== Mus musculus Mrpl30, Large ribosomal subunit protein uL30m ==

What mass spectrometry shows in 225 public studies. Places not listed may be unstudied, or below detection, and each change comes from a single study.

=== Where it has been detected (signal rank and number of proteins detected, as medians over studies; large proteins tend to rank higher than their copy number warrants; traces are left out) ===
  subcutaneous white adipose tissue	no. 1000 of 6100 (1 study)
  hematopoietic progenitor cells	no. 1300 of 6600 (1 study)
  Neuro-2a cells	no. 1600 of 6900 (3 studies, 1500 to 2200)
  hepatocytes	no. 2000 of 6600 (3 studies, 1200 to 2600)
  skeletal muscle	no. 1500 of 3700 (4 studies, 1400 to 4800)
  J774A.1 cells	no. 1900 of 5900 (1 study)
  liver-recruited macrophages	no. 1700 of 4600 (1 study)
  kidney tubules	no. 2100 of 6600 (1 study)
  left atrium	no. 1900 of 5500 (1 study)
  immortalized bone marrow-derived macrophages	no. 1900 of 5100 (3 studies, 1700 to 2200)
  small intestine epithelium	no. 1900 of 4900 (1 study)
  skeletal muscle fibers	no. 1100 of 1800 (1 study)
  heart left ventricle	no. 1800 of 4200 (3 studies, 1700 to 2800)
  Th17 cells	no. 2200 of 6000 (1 study)
  BV-2 cells	no. 2400 of 7100 (2 studies)
  muscle-tendon junction	no. 1700 of 3400 (1 study)
  muscle stem cells	no. 2300 of 6900 (1 study)
  colon epithelium (Mus musculus with Citrobacter rodentium)	no. 2300 of 6300 (1 study)
  intestinal organoids	no. 1900 of 4600 (1 study)
  right atrium	no. 2100 of 5500 (1 study)
  cardiomyocytes	no. 2200 of 5800 (2 studies, 2000 to 2500)
  intestinal epithelial cells	no. 2500 of 7300 (1 study)
  stomach	no. 2500 of 7100 (1 study)
  right ventricle	no. 2100 of 5000 (2 studies, 1500 to 2800)
  RAW264.7 cells	no. 2000 of 4500 (2 studies, 1700 to 2300)
  colon epithelial cells	no. 2500 of 6800 (3 studies, 1800 to 4400)
  BMA3.1A7 cells	no. 2300 of 5500 (1 study)
  IMG microglial cells	no. 2700 of 7700 (2 studies, 2400 to 3100)
  primary neurons	no. 3100 of 9200 (1 study)
  cardiac outflow tract	no. 2600 of 6200 (1 study)
  blood progenitor cells	no. 3100 of 8300 (1 study)
  heart	no. 2300 of 4600 (15 studies, middle half 1600 to 2900)
  small cell lung cancer cells	no. 2600 of 5700 (1 study)
  glomerulus	no. 3000 of 7400 (2 studies, 2600 to 3400)
  bone marrow inflammatory monocytes	no. 2900 of 6700 (1 study)
  brown adipose tissue	no. 2600 of 5300 (6 studies, 1300 to 4200)
  CD4+ T cells	no. 3000 of 7100 (5 studies, 1700 to 4400)
  gastric epithelial cells	no. 2400 of 4400 (1 study)
  hippocampal neurons	no. 3300 of 8000 (1 study)
  gonadal adipose tissue	no. 3000 of 6400 (1 study)
  spinal cord neural stem cells	no. 2700 of 5400 (1 study)
  pancreatic cancer organoids	no. 2800 of 5100 (1 study)
  muscle	no. 2300 of 3500 (1 study)
  B16-F10 cells	no. 3400 of 7400 (1 study)
  small intestine	no. 3000 of 6000 (2 studies, 2600 to 3500)
  epididymal white adipose tissue	no. 2700 of 4800 (1 study)
  left ventricle	no. 2800 of 4900 (3 studies, 1300 to 2800)
  pancreatic cancer cells	no. 3400 of 7100 (1 study)
  embryonic stem cells	no. 2900 of 5200 (13 studies, middle half 2500 to 3300)
  soleus muscle	no. 2800 of 4900 (4 studies, 1700 to 3100)
  tendon	no. 2500 of 3600 (1 study)
  KP-1 cells	no. 2500 of 3600 (1 study)
  cortical neurons	no. 3200 of 6000 (3 studies, 2400 to 3700)
  large intestine	no. 3500 of 7300 (1 study)
  Ba/F3 cells	no. 3100 of 5700 (1 study)
  primary myoblasts	no. 3000 of 5000 (2 studies, 2800 to 3100)
  cancer-associated fibroblasts	no. 3100 of 5500 (1 study)
  pluripotent stem cells	no. 3500 of 7000 (1 study)
  C2C12 cells	no. 3600 of 7200 (1 study)
  diaphragm	no. 3400 of 6100 (1 study)
  intestinal crypts	no. 2700 of 4100 (1 study)
  γδT17 cells	no. 3400 of 6100 (1 study)
  CD8+ T cells	no. 3600 of 6900 (10 studies, middle half 3400 to 4000)
  peritoneal macrophages	no. 3600 of 6800 (1 study)
  liver	no. 3200 of 5300 (27 studies, middle half 2500 to 3500)
  bone marrow-derived macrophages	no. 3300 of 5600 (4 studies, 1800 to 4500)
  kidney	no. 3500 of 6200 (12 studies, middle half 2600 to 4100)
  prefrontal cortex	no. 3600 of 6400 (1 study)
  cultured microglia	no. 3800 of 7000 (1 study)
  hippocampus	no. 3500 of 5900 (6 studies, 3200 to 5100)
  cytotoxic T cells	no. 3700 of 6600 (3 studies, 3300 to 4600)
  spinal cord stem cell cultures	no. 3200 of 4900 (1 study)
  NIH-3T3 cells	no. 3800 of 6800 (3 studies, 2600 to 3800)
  mIMCD-3 cells	no. 3200 of 4700 (1 study)
  dorsal root ganglion	no. 4500 of 8800 (2 studies, 4300 to 4600)
  B cells	no. 3800 of 6000 (1 study)
  T cells	no. 4000 of 6800 (2 studies, 3800 to 4300)
  embryonic fibroblasts	no. 4200 of 7300 (8 studies, middle half 4000 to 4600)
  spermatogonia	no. 4200 of 7300 (1 study)
  pancreas	no. 4400 of 7900 (1 study)
  gastruloids	no. 3700 of 5500 (1 study)
  MEF cells	no. 3600 of 5100 (1 study)
  neural stem cells	no. 4100 of 6500 (2 studies, 2400 to 5700)
  brain	no. 4300 of 7200 (4 studies, 2700 to 6900)
  fibroblasts	no. 4100 of 6400 (2 studies, 2700 to 5500)
  lymph node T cells	no. 4300 of 7000 (1 study)
  intestine	no. 4700 of 8000 (1 study)
  tenocytes	no. 4100 of 6200 (1 study)
  LM3 cells	no. 4000 of 5800 (1 study)
  spleen	no. 4800 of 8300 (1 study)
  anterior presomitic mesoderm	no. 4700 of 7800 (1 study)
  Hepa 1-6 cells	no. 4700 of 7800 (1 study)
  cerebral cortex	no. 4500 of 7000 (5 studies, 3700 to 4800)
  subcutaneous adipose tissue	no. 5100 of 8700 (1 study)
  visceral adipose tissue	no. 5100 of 8700 (1 study)
  somites	no. 4900 of 7800 (1 study)
  mast cells	no. 4500 of 6600 (1 study)
  splenic red pulp macrophages	no. 4500 of 6400 (1 study)
  forebrain	no. 4900 of 7600 (1 study)
  ML-1 cells	no. 4700 of 7000 (1 study)
  colon	no. 5100 of 8200 (2 studies)
  posterior presomitic mesoderm	no. 4900 of 7400 (1 study)
  striatum	no. 5100 of 7800 (1 study)
  spinal cord macrophages	no. 5400 of 8400 (1 study)
  neuroblastoma tumor	no. 5400 of 8200 (2 studies, 3700 to 7000)
  testis	no. 5900 of 9600 (2 studies)
  thalamus	no. 5900 of 8800 (1 study)
  hepatoma cells	no. 5900 of 8600 (1 study)

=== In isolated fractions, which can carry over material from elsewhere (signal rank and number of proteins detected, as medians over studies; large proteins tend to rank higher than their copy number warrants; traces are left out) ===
  mesothelial cells, membranes	no. 1400 of 6000 (1 study)
  kidney, nuclear extract	no. 1600 of 7200 (1 study)
  brown adipose tissue, mitochondria	no. 1200 of 4300 (1 study)
  small intestinal epithelial cells, membranes	no. 1900 of 6400 (1 study)

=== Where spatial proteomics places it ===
  mitochondrion	cortical neurons, liver, E14TG2a cells

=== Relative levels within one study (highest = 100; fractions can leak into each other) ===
  left ventricle 100, right ventricle 81, left atrium 50, right atrium 44
  BV-2 cells 100, cultured microglia 29, microglia 2
  kidney 100, liver 90, brain 49
  subcutaneous white adipose tissue 100, skeletal muscle 32, stomach 12, small intestine 10, down to brain 2

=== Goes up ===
  CD19+ B cells sorted from lymph nodes of adult C57BL/6 mice; LPS and IL-4 (24 h) vs naive: 1.9-fold (n=3)
  B cells purified from lymph nodes of adult C57BL/6 mice; anti-CD40 + IL-4 (40 h) vs naive: 2.8-fold (n=3)
  B cells purified from lymph nodes of adult C57BL/6 mice; anti-IgM (40 h) vs naive: 2-fold (n=3)
  B cells purified from lymph nodes of adult C57BL/6 mice; anti-IgM + anti-CD40 (40 h) vs naive: 2.3-fold (n=3)
  B cells purified from lymph nodes of adult C57BL/6 mice; anti-IgM + anti-CD40 + IL-4 (40 h) vs naive: 2.5-fold (n=3)
  B cells purified from lymph nodes of adult C57BL/6 mice; anti-IgM + IL-4 (40 h) vs naive: 3-fold (n=3)
  primary CD4+ T cells from mice transduced with an empty vector; CD3/CD28 activation for 24 h vs non-stimulated, empty vector: 1.6-fold (n=4)
  primary CD4+ T cells from mice transduced with an empty vector; CD3/CD28 activation for 48 h vs non-stimulated, empty vector: 2.1-fold (n=4)
  CD8+ T cells from wild-type mice; CD3/CD28 stimulation for 48 h vs not stimulated, Foxk1 knockout: 1.6-fold (n=4)
  decellularized extracellular matrix of colon from mice; DSS colitis day 80 vs healthy: 16-fold (n=5)
  mouse embryonic fibroblasts and early iPSC colonies during reprogramming with Yamanaka factors; CYLD-deficient vs wild-type, day 3 of reprogramming: 1.8-fold (n=3)
  mouse embryonic fibroblasts and early iPSC colonies during reprogramming with Yamanaka factors; CYLD-deficient vs wild-type, day 4 of reprogramming: 1.6-fold (n=3)
  mouse embryonic fibroblasts and early iPSC colonies during reprogramming with Yamanaka factors; day 3 vs day 0 of reprogramming, CYLD-deficient: 1.6-fold (n=3)
  immortalized mouse embryonic fibroblasts; Lonp1 siRNA knockdown (48 h) vs non-targeting siRNA: quantified only in LONP1 KD (n=3)
  immortalized mouse embryonic fibroblasts; Clpp knockout plus Lonp1 knockdown vs control: quantified only in CLPP KO + LONP1 KD (n=3)
  ribosome-associated proteins enriched by RAPIDASH from mouse E14 embryonic stem cells vs ribosome-containing sucrose cushion pellet from mouse E14 embryonic stem cells; RAPIDASH eluate vs sucrose cushion pellet: 1.5-fold (n=3)
  mitochondria isolated from hearts of mice; intermittent time-restricted feeding vs ad libitum feeding, in Bdh1 knockout: 3-fold (n=5)
  Percoll-purified mitochondria from hearts of mice; Lrpprc knockout vs control: 1.8-fold (n=3)
  mitochondria isolated from liver of adult C3H/HeJ mice; DEN-induced tumor vs saline-treated liver: 3.3-fold (n=8)
  MutuDC dendritic cell line from mouse; bafilomycin A1 vs mock: 3.7-fold (n=3)
  sorted male germ cells from mouse testis; zygotene vs leptotene spermatocytes: 1.6-fold (n=3)
  subcutaneous white adipose tissue of male C57BL/6J mice; cold (5 °C) vs thermoneutral (30 °C), 3 weeks: 2.9-fold (n=5)
  white adipose tissue of mice; 5% protein vs 20% protein diet, both high-carbohydrate, wild type: 3-fold (n=4)

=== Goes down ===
  interscapular brown adipose tissue of mice; high-fat diet vs normal chow diet: 1.4-fold (n=4)
  in vitro activated cytotoxic T lymphocytes from mouse, maintained in IL-2; Usp30 knockout vs wild type, IL-2 maintained: 6.4-fold (n=4)
  in vitro activated cytotoxic T lymphocytes from mouse, maintained in IL-2; Usp30 knockout vs wild type, both restimulated with anti-CD3 for 4.5 h: 6.2-fold (n=4)
  in vitro activated cytotoxic T lymphocytes from mouse, maintained in IL-2; Usp30 knockout vs wild type, both restimulated with anti-CD3 for 4.5 h plus cycloheximide: 6.5-fold (n=4)
  Percoll-purified mitochondria from hearts of mice; Polrmt knockout vs control: 15-fold (n=9)
  left ventricular heart tissue of mice with cardiomyocyte-selective Rhot1/2 deletion or controls; cardiomyocyte Rhot1/2 knockout vs control, at 4 weeks of age: 1.4-fold (n=6)
  kidney of adult mice; unilateral ureteral obstruction vs sham operation: quantified only in Sham (n=5)
  ultrapure mitochondria isolated from liver of adult male C57BL/6N mice on a chow diet; IMT vs vehicle, both on a chow diet: 5.6-fold (n=3)
  ultrapure mitochondria isolated from liver of adult male C57BL/6N mice on a high-fat diet; IMT vs vehicle, both on a high-fat diet: 7.3-fold (n=3)
  skeletal muscle of C57BL/6N mice; CAG-TFAM overexpression vs control: 7.4-fold (n=4)

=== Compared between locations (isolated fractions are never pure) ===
  Mus musculus; kidney vs brain: 2-fold higher (n=2)
  Mus musculus nuclear extract; kidney vs liver, ZT4: 1.7-fold higher (n=3)
  Mus musculus nuclear extract; kidney vs liver, ZT7: 1.9-fold higher (n=3)
  heart tissue of mice; left atrium vs left ventricle: 2-fold lower (n=3)
  Mus musculus; liver vs brain: 1.8-fold higher (n=2)
  Mus musculus nuclear extract; lung vs liver, ZT7: 1.9-fold lower (n=3)
  Mus musculus nuclear extract; lung vs liver, ZT10: 3.2-fold lower (n=3)
  heart tissue of mice; right atrium vs right ventricle: 1.8-fold lower (n=3)

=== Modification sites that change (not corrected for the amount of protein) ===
  S96 phosphorylation (Q9D7N6): mouse Ba/F3 pro-B cells expressing JAK2; JAK2 V617F vs wild-type JAK2, both untreated: quantified only in V617F untreated (n=4)
  S96 phosphorylation (Q9D7N6): mouse Ba/F3 pro-B cells expressing JAK2; EPO vs untreated, wild-type JAK2: quantified only in WT EPO (n=4)
  S96 phosphorylation (Q9D7N6): mouse Ba/F3 pro-B cells expressing JAK2 V617F; Ybx1 shRNA knockdown vs non-targeting shRNA: 3.1-fold lower (n=4)